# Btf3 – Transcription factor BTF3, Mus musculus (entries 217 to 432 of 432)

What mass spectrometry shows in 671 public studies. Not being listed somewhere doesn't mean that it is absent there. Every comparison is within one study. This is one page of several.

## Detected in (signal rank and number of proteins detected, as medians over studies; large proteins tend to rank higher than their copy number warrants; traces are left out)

- cecal submucosal edema	rank 1100 of 2100 (1 study)
- kidney	rank 1800 of 5100 (19 studies, middle half 1400 to 2500)
- bone marrow neutrophils	rank 1600 of 3800 (2 studies, 1300 to 1900)
- lymph node fibroblastic reticular cells	rank 1400 of 2800 (1 study)
- epididymal white adipose tissue	rank 1900 of 5500 (4 studies, 900 to 2900)
- tibialis anterior muscle	rank 1300 of 2400 (2 studies, 1100 to 1500)
- cortical cultures (Mus musculus with Human alphaherpesvirus 1)	rank 1700 of 4100 (1 study)
- kidney cortex	rank 1100 of 1700 (1 study)
- MIN6 cells	rank 2400 of 8300 (1 study)
- thoracic aorta	rank 2400 of 7900 (1 study)
- morula	rank 1800 of 4300 (2 studies, 1600 to 1900)
- synovial fluid	rank 1200 of 2000 (1 study)
- paw skin	rank 2300 of 6900 (2 studies, 2200 to 2300)
- spinal cord stem cell cultures	rank 1900 of 4900 (1 study)
- hematopoietic stem cells	rank 2000 of 5100 (2 studies, 300 to 3600)
- glomerulus	rank 2000 of 5100 (4 studies, 430 to 2500)
- right atrium	rank 2100 of 5500 (2 studies, 2000 to 2200)
- brainstem	rank 2000 of 5000 (2 studies, 1500 to 2500)
- triceps brachii muscle	rank 1300 of 2000 (1 study)
- blood basophils	rank 1700 of 3700 (1 study)
- NSC-34 cells	rank 2300 of 6300 (1 study)
- peripheral nerve	rank 1600 of 2900 (1 study)
- hepatocytes	rank 2400 of 6600 (3 studies, 260 to 3700)
- brown adipose tissue	rank 2000 of 4600 (9 studies, middle half 1200 to 2200)
- brain endothelial cells	rank 2000 of 4300 (5 studies, 1200 to 2000)
- 1-cell embryo	rank 1500 of 2500 (1 study)
- dentate gyrus granule cell layer	rank 1800 of 3700 (1 study)
- MH22a cells	rank 2400 of 6300 (1 study)
- cortical astrocytes	rank 1900 of 3900 (2 studies, 470 to 3300)
- N9 microglia	rank 2400 of 6300 (1 study)
- striatum	rank 2500 of 6500 (5 studies, 1500 to 3700)
- colon epithelium (Mus musculus with Citrobacter rodentium)	rank 2500 of 6300 (1 study)
- liver sinusoidal endothelial cells	rank 2500 of 6500 (1 study)
- blood plasma	rank 1500 of 2400 (1 study)
- astrocytes	rank 2600 of 6800 (2 studies, 2100 to 3100)
- pulmonary artery smooth muscle cells	rank 1500 of 2200 (1 study)
- neural retina	rank 2500 of 6200 (2 studies, 2100 to 2900)
- spleen B cells	rank 2400 of 5900 (2 studies, 2200 to 2700)
- liver endothelial cells	rank 2100 of 4100 (1 study)
- primary neurons	rank 3200 of 9200 (1 study)
- preosteoclasts	rank 2500 of 5600 (1 study)
- cerebellum	rank 2700 of 6300 (6 studies, 1100 to 3600)
- small intestine epithelium	rank 2200 of 4200 (2 studies)
- cortico-hippocampal neurons	rank 2100 of 3800 (1 study)
- brain	rank 2600 of 5800 (21 studies, middle half 1900 to 3500)
- hippocampal CA pyramidal cell layer	rank 2200 of 3800 (1 study)
- hypothalamus	rank 2800 of 6300 (3 studies, 2500 to 3000)
- lung neutrophils	rank 2200 of 4000 (2 studies, 1800 to 2700)
- prefrontal cortex	rank 2500 of 5100 (3 studies, 2300 to 2700)
- 8-cell embryo	rank 2200 of 3900 (2 studies, 1600 to 2800)
- glomerular endothelial cells	rank 2300 of 4000 (1 study)
- colon (Mus musculus with Citrobacter rodentium)	rank 2500 of 4700 (1 study)
- cerebral cortex	rank 2900 of 6500 (10 studies, middle half 2200 to 3600)
- gastric epithelial cells	rank 2400 of 4400 (1 study)
- mesangial cells	rank 2200 of 3500 (1 study)
- aorta	rank 2500 of 4600 (2 studies, 2000 to 3000)
- retina	rank 2600 of 4800 (7 studies, 940 to 4100)
- podocytes	rank 2200 of 3500 (1 study)
- hippocampus	rank 3000 of 5700 (18 studies, middle half 1700 to 3500)
- corpus callosum	rank 2600 of 4500 (1 study)
- visceral adipose tissue	rank 3100 of 6300 (2 studies, 1300 to 4900)
- forebrain	rank 3400 of 7600 (1 study)
- thalamus	rank 3700 of 8800 (1 study)
- sciatic nerve	rank 3000 of 5200 (4 studies, 1600 to 4400)
- reprogrammed hepatocytes	rank 2600 of 3800 (1 study)
- forebrain excitatory neurons	rank 2900 of 4700 (1 study)
- calvaria	rank 2900 of 4600 (1 study)
- peritoneal mast cells	rank 3100 of 4700 (1 study)
- late 1-cell embryo	rank 3200 of 5200 (2 studies, 3200 to 3300)
- MII oocytes	rank 3300 of 5200 (2 studies, 3200 to 3400)
- dentate gyrus	rank 3300 of 4700 (1 study)
- subcutaneous adipose tissue	rank 3800 of 6200 (2 studies, 2600 to 5100)
- adipose tissue	rank 4100 of 6500 (1 study)
- cortex	rank 4300 of 6700 (1 study)
- kidney glomerulus	rank 5600 of 8800 (1 study)

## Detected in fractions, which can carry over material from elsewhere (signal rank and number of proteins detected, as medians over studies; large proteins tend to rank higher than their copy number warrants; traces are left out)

- J774 macrophages, light membranes	rank 95 of 3100 (1 study)
- embryonic stem cells, nucleus	rank 180 of 4200 (3 studies, 140 to 840)
- liver, nuclear extract	rank 300 of 6500 (1 study)
- iKras PDAC cells, OOPS organic phase	rank 190 of 2600 (1 study)
- kidney, nuclear extract	rank 320 of 7200 (1 study)
- embryonic stem cells, cytosol	rank 260 of 3300 (1 study)
- frontal cortex, synaptosomes	rank 270 of 3000 (1 study)
- bone marrow, cytoplasm	rank 520 of 7300 (1 study)
- Neuro-2a cells, soluble fraction	rank 230 of 1300 (1 study)
- embryonic stem cells, acid-extracted histones	rank 230 of 1200 (1 study)
- embryonic fibroblasts, cytoplasm	rank 320 of 2000 (1 study)
- dental epithelium, nucleus	rank 330 of 2000 (1 study)
- B16-F10 cells, protein aggregates	rank 280 of 1400 (1 study)
- embryonic stem cells, ribosome-associated proteins	rank 210 of 730 (1 study)
- lung, nuclear extract	rank 750 of 7400 (1 study)
- GT1-7 cells, mitochondria	rank 550 of 3400 (1 study)
- iKras PDAC cells, RNA-bound proteins (OOPS interface)	rank 450 of 2200 (1 study)
- cancer-associated fibroblasts, culture medium	rank 600 of 3400 (1 study)
- neocortex, 80S ribosomes	rank 500 of 2200 (1 study)
- C2C12 cells, cytoplasm	rank 900 of 6900 (1 study)
- MC38 cells, culture medium	rank 450 of 1800 (1 study)
- liver, post-nuclear supernatant	rank 680 of 3800 (1 study)
- embryonic stem cells, chromatin	rank 550 of 2400 (2 studies, 520 to 570)
- embryonic stem cells, nuclear extract	rank 580 of 2700 (1 study)
- cortical neuron soma, soma	rank 880 of 5800 (1 study)
- embryonic fibroblasts, membranes	rank 720 of 3700 (1 study)
- GT1-7 cells, light organelle pellet	rank 720 of 3500 (1 study)
- retina photoreceptor segments, photoreceptor segments	rank 750 of 3000 (1 study)
- MH-S cells, extracellular vesicles	rank 890 of 4300 (1 study)
- pancreas, soluble fraction	rank 860 of 4000 (1 study)
- mesothelial cells, cytosol	rank 910 of 4200 (1 study)
- cortical cultures, culture medium (Mus musculus with Human alphaherpesvirus 1)	rank 740 of 2600 (1 study)
- heart, decellularized extracellular matrix	rank 780 of 2600 (1 study)
- T-cell blasts, exosomes	rank 900 of 3100 (1 study)
- liver, membranes	rank 1000 of 3500 (1 study)
- brain microvessels, microvascular fragments	rank 1900 of 9100 (1 study)
- heart left ventricle, soluble fraction	rank 1500 of 5500 (1 study)
- small intestinal epithelial cells, cytosol	rank 1400 of 4900 (1 study)
- hippocampus, cytosol	rank 1800 of 7800 (1 study)
- bone marrow, membranes	rank 2000 of 8500 (1 study)
- cerebral cortex, cytosol	rank 2000 of 8200 (1 study)
- gonadal white adipocytes, culture medium	rank 2100 of 6900 (1 study)

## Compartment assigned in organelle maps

- cytosol	RAW264.7 cells

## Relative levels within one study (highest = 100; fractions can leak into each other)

- left ventricle 100, right ventricle 96, left atrium 56, right atrium 49
- thymus 100, spleen 80, lung 34
- blastocyst 100, morula 36, 8-cell embryo 18, late 1-cell embryo 13, down to late 2-cell embryo 10
- skeletal muscle 100, muscle-tendon junction 65, tendon 30
- BV-2 cells 100, cultured microglia 48, microglia 10
- liver 100, kidney 68, brain 36
- liver 100, bone marrow 76, spleen 51, kidney 44, down to brain 10
- dorsal root ganglion 100, dorsal spinal cord 49, paw skin 29
- fractions of neural stem cells: cytosol 100, whole 75, nucleus 15
- fractions of 4T1 cells: 2800 g pellet 100, large extracellular vesicles 57, blebbisomes 33, small extracellular vesicles 32, down to motile vesicles 19

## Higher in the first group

- mouse oocytes and preimplantation embryos; 8-cell embryo vs 4-cell embryo: 1.7× (n=3)
- aorta arch of adult male Ldlr-/- mice; high-fat diet vs normal chow diet: 1.6× (n=5)
- primary B cells from mouse lymph nodes, activated in culture; LPS + IL-4 stimulation vs naive: 3× (n=3)
- primary B cells from mouse lymph nodes; activated vs naive: 2.7× (n=3)
- CD19+ B cells sorted from lymph nodes of adult C57BL/6 mice; LPS and IL-4 (24 h) vs naive: 1.6× (n=3)
- B cells purified from lymph nodes of adult C57BL/6 mice; anti-CD40 (40 h) vs naive: 1.7× (n=3)
- B cells purified from lymph nodes of adult C57BL/6 mice; anti-CD40 + IL-4 (40 h) vs naive: 2× (n=3)
- B cells purified from lymph nodes of adult C57BL/6 mice; anti-IgM (40 h) vs naive: 3.1× (n=3)
- B cells purified from lymph nodes of adult C57BL/6 mice; anti-IgM + anti-CD40 (40 h) vs naive: 3.4× (n=3); this study has 2 more such comparisons
- blastocysts from C57BL/6J female x PWK/PhJ male mice, cultured in vitro from 8-cell embryos vs full-grown oocytes of C57BL/6J female mice; blastocyst vs full-grown oocyte: quantified only in Blastocyst (n=2)
- sorted CD45-intermediate B220-intermediate IgM-negative pro- and pre-B cell precursors from bone marrow of mice; leukemia with heterozygous mutant IL7R vs control pro/pre-B cells: 1.9× (n=3)
- sorted CD45-intermediate B220-intermediate IgM-negative pro- and pre-B cell precursors from bone marrow of mice; leukemia with homozygous mutant IL7R vs control pro/pre-B cells: 1.7× (n=3)
- naive CD4 T cells sorted from lymph nodes of mice; 24 h anti-CD3/CD28 activation vs resting, wild type: 2.7× (n=3)
- primary CD4+ T cells from mice transduced with an empty vector; CD3/CD28 activation for 24 h vs non-stimulated, empty vector: 1.5× (n=4)
- primary CD4+ T cells from mice transduced with an empty vector; CD3/CD28 activation for 48 h vs non-stimulated, empty vector: 1.8× (n=4)
- cochleae of male BALB/c mice vs cochleae of adult male BALB/c mice; neonatal vs normal-hearing adult: 3.8× (n=3)
- mouse E14Tg2a embryonic stem cells; serum/LIF steady state vs 2iL ground state: 1.6× (n=3)
- epididymal visceral white adipose tissue of mice; 4 weeks high-fat diet then 4 weeks chow vs 8 weeks regular chow: 2.1× (n=5)
- intestinal epithelial cells isolated from the colon of mice; wild-type Citrobacter rodentium infection vs uninfected: 1.6× (n=2)
- liver of adult male C57BL/6J mice; high-fat diet vs normal chow diet: 1.6× (n=2)
- mouse oocytes and preimplantation embryos; morula vs 8-cell embryo: 1.8× (n=3)
- naive CD4+ T cells purified from spleens of mice; 24 h activation with anti-CD3/CD28 vs resting, young mice: 2.5× (n=3)
- mouse NIH-3T3 fibroblasts; valinomycin vs vehicle: 2.6× (n=3)
- right ventricle of mice; Pkp2 conditional knockout vs control: 1.4× (n=5)
- sorted male germ cells from mouse testis; round spermatids vs late diplotene spermatocytes: 1.8× (n=3)
- sciatic nerve of 4-week-old female mice; spared nerve injury vs sham surgery, 14 days after: 2× (n=5)
- flow-sorted splenic CD4+ T cells from Plasmodium chabaudi-infected mice at day 6 of infection; activated (CD11a-positive) vs control (CD11a-negative) CD4+ T cells, in P2rx7 knockout mice: 2× (n=3)
- superior mesenteric artery of 14-week-old mice; smooth muscle-specific LRP1 knockout vs wild type: quantified only in LRP1 knockout (n=4)

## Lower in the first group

- primary B cells from mouse lymph nodes; MYCi361 vs untreated, both activated: 1.9× (n=3)
- mouse Ba/F3 cells expressing FLT3-ITD with the insertion in the tyrosine kinase domain; quizartinib (24 h) vs untreated: 1.8× (n=4)
- membrane fraction of bone marrow cells from INR leukemic mice cultured ex vivo; methyl beta-cyclodextrin (6 h) vs vehicle: 1.7× (n=3)
- brain of C57BL/6J mice; 4 weeks vs 1 week of age: 2× (n=9)
- interscapular brown adipose tissue of mice; high-fat diet vs normal chow diet: 1.5× (n=4)
- cultured mouse cells with wild-type ZNG1; Beng50 vs untreated, wild-type cells: 1.8× (n=4)
- cultured mouse cells with mutant ZNG1 vs cultured mouse cells with wild-type ZNG1; ZNG1 mutant vs wild type, both with Beng50: 1.6× (n=4)
- mouse embryonic fibroblasts and early iPSC colonies during reprogramming with Yamanaka factors; CYLD-deficient vs wild-type, day 3 of reprogramming: 3.6× (n=3)
- mouse embryonic fibroblasts and early iPSC colonies during reprogramming with Yamanaka factors; CYLD-deficient vs wild-type, day 4 of reprogramming: 3.4× (n=3)
- chromatin purified by SPACE from 46C mouse embryonic stem cells; 2i + LIF medium vs serum + LIF medium: 1.9× (n=2)
- mouse HL-1 cardiomyocyte cells; hypoxia (10% O2) 48 h vs normoxia: 1.5× (n=3)
- neutrophils differentiated from mouse Hoxb8 cells for 4 days vs mouse Hoxb8 cell-derived progenitors, before differentiation; day 4 neutrophils vs day 0 progenitors, control cells: 2.4× (n=3)
- inguinal white adipose tissue of adult male C57BL/6J mice; high-fat diet-induced obesity vs chow-fed control: 2× (n=5)
- whole lenses of postnatal day 1 C57BL/6J mice vs whole lenses of embryonic day 15.5 C57BL/6J mice; postnatal day 1 vs embryonic day 15.5, wild type: 1.3× (n=3)
- whole lenses of postnatal day 30 C57BL/6J mice vs whole lenses of postnatal day 1 C57BL/6J mice; postnatal day 30 vs postnatal day 1, wild type: 1.9× (n=3)
- cytoplasmic fraction of livers from 3-month-old C57BL/6 mice; hepatocyte-specific Atg7 knockout vs control: 1.5×
- matrix vesicles isolated from extracellular matrix of MC3T3-E1 mouse osteoblast cultures; day 21 vs day 7 of osteogenic differentiation: 5.3× (n=3)
- mouse MH22a hepatoma cells; tirapazamine-resistant subline (kept in 5 µM tirapazamine) vs parental line: 1.4× (n=3)
- islets of Langerhans from young adult mice; beta-cell Atg7 knockout vs littermate control: 1.3× (n=3)
- primary hepatocytes isolated from liver of adult male C57BL/6NTac mice and 2D-cultured vs liver of adult male C57BL/6NTac mice; 24 h 2D culture of primary hepatocytes vs whole liver: 3.2× (n=8)
- sorted blood reticulocytes of mice; Maea conditional knockout vs wild type: 1.4× (n=3)
- tibialis anterior skeletal muscle of adult mice; p300/CBP double knockout (day 5) vs wild type: 1.5× (n=3)
- sorted male germ cells from mouse testis; zygotene vs leptotene spermatocytes: 3.7× (n=3)
- sorted male germ cells from mouse testis; early diplotene vs late pachytene spermatocytes: 1.6× (n=3)
- spleen of C57BL/6J mice; 4 weeks vs 1 week of age: 1.7× (n=10)
- spleen of C57BL/6J mice; 8 weeks vs 4 weeks of age: 1.5× (n=10)
- murine T cells; hypoxia vs normoxia, wild type: 1.5× (n=4)

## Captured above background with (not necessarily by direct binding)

- streptavidin pull-downs of biotinylated proteins from cortex of adult mice with astrocyte-specific AAV expression; astrocyte TurboID pull-down vs tdTomato control pull-down, both LPS-injected: quantified only in TurboID LPS (n=3)
- streptavidin pull-downs from L3-L5 dorsal root ganglia of adult mice fed biotin water; Advillin-Cre TurboID vs Cre-negative control, both given biotin water: quantified only in TurboID neurons (n=8)
- streptavidin pull-downs of BirA*-fusion proximity labeling in mouse embryonic fibroblasts (MEFs); BirA*-Roquin-1 pull-down vs BirA* alone: 4.7× (n=4)
- anti-FLAG pull-downs from Eif4a2-knockout mouse embryonic stem cells; FLAG-Eif4a2 isoform 1 pull-down vs empty FLAG vector: 10× (n=3)
- phagosome lumen proximity-labeling pull-downs from immortalized mouse bone marrow-derived macrophages; HRP-coated E. coli phagosome labeling vs unlabeled E. coli control: quantified only in HRP E. coli (n=3)
- streptavidin pull-downs from mouse N2a cells stably expressing myc-APEX2-CCNF; APEX2-CCNF biotinylation with biotin-phenol vs without biotin-phenol: quantified only in with biotin-phenol (n=3)
- anti-CHD1 pull-downs of crosslinked chromatin from mouse prostate adenocarcinoma epithelial cells vs anti-IgG pull-downs of crosslinked chromatin from mouse prostate adenocarcinoma epithelial cells; CHD1 antibody pull-down vs IgG control pull-down: 2.1× (n=2)

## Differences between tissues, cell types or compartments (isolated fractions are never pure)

- extracellular vesicles from mouse 4T1 breast cancer cells; MoVes vs large EVs: 2.9× lower (n=3)
- Mus musculus bone marrow monocytes; CD11b-high vs CD11b-low precursors, both from control mice: 2.1× lower (n=4)
- Mus musculus; isolated brain endothelial cells vs full brain tissue: 1.6× higher (n=4)
- Mus musculus; dorsal spinal cord vs dorsal root ganglia: 2× lower (n=6)
- FACS-sorted cells from mouse embryonic stem cell-derived gastruloids; BFP-positive vs reporter-negative cells: 1.7× higher (n=3)
- Mus musculus; kidney vs brain: 1.9× higher (n=2)
- Mus musculus nuclear extract; kidney vs liver, ZT10: 2.3× lower (n=3)
- heart tissue of mice; left atrium vs left ventricle: 1.7× lower (n=3)
- Mus musculus; liver vs kidney: 2× higher (n=4)
- Mus musculus; liver vs brain: 2.7× higher (n=2)
- Mus musculus nuclear extract; lung vs liver, ZT7: 2.1× lower (n=3)
- mouse neural stem cells; nucleus vs whole cell input: 4.8× lower (n=4)
- mouse neural stem cells; nucleus vs cytosol: 6.4× lower (n=4)
- Mus musculus; preCFU-E vs preMegE, both wild type: 2× higher (n=3)
- Mus musculus; outer nuclear layer vs photoreceptor segments, in control mice: 1.8× lower (n=6)
- heart tissue of mice; right atrium vs right ventricle: 2× lower (n=3)
- Mus musculus T-cell blasts; TIS vs parental cell lysate: 64× lower (n=3)
- Mus musculus T-cell blasts; exosomes vs parental cell lysate: 3.7× lower (n=3)
- soleus muscle of mice, dissected into parts; tendon vs central muscle: 3.4× lower (n=4)
- soleus muscle of mice, dissected into parts; tendon vs muscle-tendon junction: 2.1× lower (n=4)

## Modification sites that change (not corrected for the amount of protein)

- S156 phosphorylation (Q64152): mouse 3T3-L1 adipocytes differentiated in culture; dexamethasone vs untreated, both insulin-stimulated: 2.1× higher (n=4)
- S199 phosphorylation (Q64152): mouse 3T3-L1 adipocytes differentiated in culture; dexamethasone vs untreated, both insulin-stimulated: 1.9× higher (n=4)
- S199 phosphorylation (Q64152): mouse 3T3-L1 adipocytes differentiated in culture; TNF vs untreated, both insulin-stimulated: 1.7× higher (n=4)
- S199 phosphorylation (Q64152): mouse 3T3-L1 adipocytes differentiated in culture; dexamethasone vs untreated, both unstimulated: 2× higher (n=4)
- T80 phosphorylation (Q64152): cultured hippocampal neurons from mouse embryos (DIV21); high KCl (56 mM, 5 min) vs low KCl (5.6 mM, 5 min): 3× higher (n=4)
- T80 phosphorylation (Q64152): hippocampus of adult male C57BL/6N mice; pilocarpine-induced status epilepticus vs mock treatment, both 4 h after, diazepam given to both: 1.6× lower (n=4)